Rattus norvegicus Asb2 Ankyrin repeat and SOCS box protein 2 [Q5U2S6]

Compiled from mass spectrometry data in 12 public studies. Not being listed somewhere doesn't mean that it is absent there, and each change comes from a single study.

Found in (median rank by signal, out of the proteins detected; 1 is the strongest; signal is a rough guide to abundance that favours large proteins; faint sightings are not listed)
• left ventricle: no. 1900 of 5400 (1 study)
• heart: no. 1800 of 4400 (6 studies, 1300 to 2300)
• heart left ventricle: no. 2000 of 3900 (1 study)
• right ventricle: no. 2400 of 5300 (1 study)
• left atrium: no. 2800 of 5600 (1 study)
• right atrium: no. 2900 of 5700 (1 study)
• primitive heart tube: no. 4600 of 7100 (1 study)

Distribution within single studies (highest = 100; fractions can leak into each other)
• left ventricle 100, right ventricle 60, left atrium 44, right atrium 41

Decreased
• 4 h after 13.5 min ischemia-reperfusion vs early time point, without preconditioning, in left ventricular myocardium of adult male Sprague-Dawley rats: 1.4x (n=8)
• Tbx18 transduction vs GFP transduction, in neonatal rat ventricular myocytes in culture: 1.7x (n=5)

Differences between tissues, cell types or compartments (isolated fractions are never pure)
• left atrium vs left ventricle, in heart tissue of rats: 2.3x lower (n=3)

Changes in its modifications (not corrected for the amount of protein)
• S72 and/or S76 phosphorylation (Q5U2S6): TPA vs untreated, in differentiated rat L6 myotubes: 2x higher (n=3)